== Mus musculus Sodium channel modifier 1 (Scnm1) ==

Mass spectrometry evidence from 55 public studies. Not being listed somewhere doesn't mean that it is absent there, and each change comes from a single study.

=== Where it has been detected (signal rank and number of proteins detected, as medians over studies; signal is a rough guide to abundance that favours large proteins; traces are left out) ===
• MIN6 cells: rank 2700 of 8300 (1 study)
• immortalized bone marrow-derived macrophages: rank 2600 of 6300 (1 study)
• BMA3.1A7 cells: rank 2600 of 5500 (1 study)
• Hepa 1-6 cells: rank 3100 of 7800 (1 study)
• embryonic cerebral cortex: rank 3000 of 5300 (1 study)
• spleen: rank 3600 of 7600 (2 studies, 3400 to 3800)
• BV-2 cells: rank 3800 of 8100 (1 study)
• blood progenitor cells: rank 3900 of 8300 (1 study)
• CD4+ T cells: rank 3700 of 7400 (3 studies, 2500 to 4100)
• CD8+ T cells: rank 3600 of 6700 (7 studies, 1200 to 4700)
• pancreatic cancer cells: rank 3700 of 7100 (1 study)
• microglia: rank 3700 of 6700 (4 studies, 3000 to 5900)
• activated B cells: rank 4200 of 7800 (2 studies, 3900 to 4400)
• spinal cord stem cell cultures: rank 4200 of 7700 (1 study)
• IMG microglial cells: rank 4400 of 8100 (1 study)
• embryonic stem cells: rank 3900 of 6400 (3 studies, 2100 to 4800)
• thymus: rank 4500 of 7900 (2 studies, 3900 to 5000)
• primary myoblasts: rank 3900 of 6000 (1 study)
• anterior presomitic mesoderm: rank 4400 of 7800 (1 study)
• somites: rank 4500 of 7800 (1 study)
• muscle stem cells: rank 4200 of 6900 (1 study)
• embryonic fibroblasts: rank 4700 of 8200 (5 studies, 4200 to 5600)
• B cells: rank 4300 of 6800 (2 studies, 3800 to 4900)
• retina: rank 4800 of 7700 (1 study)
• liver: rank 4500 of 6500 (1 study)
• hematopoietic progenitor cells: rank 4600 of 6600 (1 study)
• posterior presomitic mesoderm: rank 4900 of 7400 (1 study)
• ML-1 cells: rank 4900 of 7000 (1 study)
• ovary: rank 5400 of 7900 (1 study)
• glomeruli: rank 6200 of 9700 (1 study)

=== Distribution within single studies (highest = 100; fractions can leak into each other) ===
• BV-2 cells 100, microglia 95, cultured microglia 20
• fractions of neural stem cells: nucleus 100, whole 83, cytosol 40

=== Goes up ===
• mouse CCE embryonic stem cells; wild-type LSD1 rescue vs Lsd1 knockout: 1.5× (n=4)

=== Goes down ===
• CD19+ B cells sorted from lymph nodes of adult C57BL/6 mice; LPS and IL-4 (24 h) vs naive: 1.6× (n=3)
• splenic CD23+ B cells from mice, purified and stimulated in vitro; TLR9 ligand added vs none, in wild-type B cells stimulated with anti-IgM and anti-CD40: 1.6× (n=4)
• splenic CD23+ B cells from mice, purified and stimulated in vitro; TLR9 ligand added vs none, in Rock1 knockout B cells stimulated with anti-IgM and anti-CD40: 1.5× (n=4)
• B cells purified from lymph nodes of adult C57BL/6 mice; anti-CD40 (40 h) vs naive: 1.9× (n=3)
• B cells purified from lymph nodes of adult C57BL/6 mice; anti-IgM (40 h) vs naive: 2.1× (n=3)
• B cells purified from lymph nodes of adult C57BL/6 mice; anti-IgM + anti-CD40 (40 h) vs naive: 1.7× (n=3)
• cytoplasmic fraction of bone marrow cells from INR leukemic mice co-cultured with bone marrow endothelial cells; Compound 27 Elovl1 inhibitor (5 days) vs vehicle: 1.8× (n=3)
• primary cortical neurons cultured from E16.5 C57BL/6 mouse embryos; NMDA-induced chemical LTD vs untreated: 2× (n=4)
• mouse embryonic fibroblasts and early iPSC colonies during reprogramming with Yamanaka factors; CYLD-deficient vs wild-type, day 3 of reprogramming: quantified only in WT day 3 (n=3)
• mouse embryonic fibroblasts and early iPSC colonies during reprogramming with Yamanaka factors; CYLD-deficient vs wild-type, day 4 of reprogramming: 1.7× (n=3)
• mouse embryonic fibroblasts with non-phosphorylatable eIF2α (S51A, A/A); 200 nM halofuginone (5 h) vs untreated, in eIF2α A/A cells: 1.4× (n=2)
• mouse CCE embryonic stem cells; Lsd1 knockout vs wild type: 1.5× (n=4)
• mouse EPP2 pancreatic cancer cells with doxycycline-induced Cas9; Elp3 knockout vs control, both DMSO: 1.5× (n=5)
• mouse EPP2 pancreatic cancer cells with doxycycline-induced Cas9; Ctu1 knockout vs control, both with 50 nM rapamycin: 1.7× (n=5)
• mouse EPP2 pancreatic cancer cells with doxycycline-induced Cas9; Elp3 knockout vs control, both with 50 nM rapamycin: 2.2× (n=5)
• mouse EPP2 pancreatic cancer cells with doxycycline-induced Cas9; 50 nM rapamycin (40 h) vs DMSO in Ctu1 knockout cells: 1.6× (n=5)
• mouse EPP2 pancreatic cancer cells with doxycycline-induced Cas9; 50 nM rapamycin (40 h) vs DMSO in Elp3 knockout cells: 1.7× (n=5)
• cultured primary mouse mast cells; IgE and IL-4 vs untreated: 1.9× (n=4)
• cultured primary mouse mast cells; IgE, IL-4 and IL-33 vs untreated: 1.6× (n=4)
• primary hepatocytes isolated from liver of adult male C57BL/6NTac mice and 2D-cultured vs liver of adult male C57BL/6NTac mice; 24 h 2D culture of primary hepatocytes vs whole liver: 2.5× (n=8)
• sorted male germ cells from mouse testis; zygotene vs leptotene spermatocytes: 2.3× (n=3)

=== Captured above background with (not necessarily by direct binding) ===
• anti-HA pull-downs from mouse B3 pre-B cells; HA-IKZF1 wild-type pull-down vs control cells pull-down: quantified only in IKZF1 wild type (n=3)

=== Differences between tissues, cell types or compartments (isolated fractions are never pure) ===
• mouse neural stem cells; nucleus vs cytosol: 2.3× higher (n=4)